TIMM44 Mitochondrial import inner membrane translocase subunit TIM44, Felis catus

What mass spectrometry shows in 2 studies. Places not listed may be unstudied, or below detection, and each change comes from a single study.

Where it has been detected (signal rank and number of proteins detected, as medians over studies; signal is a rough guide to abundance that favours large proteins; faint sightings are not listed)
- oocytes: rank 440 of 3200 (1 study)
- renal cortex: rank 930 of 2600 (1 study)
- renal medulla: rank 1000 of 2400 (1 study)